# glpF (Glycerol uptake facilitator protein), Escherichia coli

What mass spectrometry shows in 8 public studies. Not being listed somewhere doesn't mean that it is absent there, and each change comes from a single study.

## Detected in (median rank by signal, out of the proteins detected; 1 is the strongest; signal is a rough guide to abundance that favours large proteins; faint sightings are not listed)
biofilm; no. 400 of 2400 (1 study)
cultured cells (Escherichia coli with Escherichia virus T7); no. 1100 of 2700 (1 study)

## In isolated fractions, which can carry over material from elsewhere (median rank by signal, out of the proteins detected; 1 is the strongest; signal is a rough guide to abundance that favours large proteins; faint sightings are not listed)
cultured cells, outer membrane; no. 79 of 400 (1 study)
cultured cells, Tris/SDS-soluble fraction; no. 100 of 650 (1 study)
cultured cells, Tris/Triton X-100-soluble fraction; no. 140 of 820 (1 study)
cultured cells, insoluble fraction; no. 240 of 1900 (1 study)
cultured cells, membrane vesicles, gradient fraction 4; no. 520 of 2000 (1 study)

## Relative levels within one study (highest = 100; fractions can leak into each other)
fractions of cultured cells: membrane vesicles, gradient fraction 4 100, membrane vesicles, gradient fraction 3 82, membrane vesicles, gradient fraction 5 69, membrane vesicles, gradient fraction 2 64, down to membrane vesicles 24
fractions of cultured cells: Tris/SDS-soluble fraction 100, Tris/Triton X-100-soluble fraction 87

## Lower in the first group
CP4-57 prophage deletion vs wild type, mid-log in LB [Escherichia coli MG1655 cultures]: 1.5× (n=3)
90 min outgrowth vs stationary phase (0 min) [Escherichia coli K-12 cells growing in LB]: 15× (n=2)

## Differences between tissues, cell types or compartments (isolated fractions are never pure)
Tris/Triton X-100-soluble fraction vs Tris-soluble fraction [Escherichia coli K-12 MG1655 cells grown in LB to early stationary phase]: quantified only in Triton-soluble (n=3)
Tris/SDS-soluble fraction vs Tris-soluble fraction [Escherichia coli K-12 MG1655 cells grown in LB to early stationary phase]: quantified only in SDS-soluble (n=3)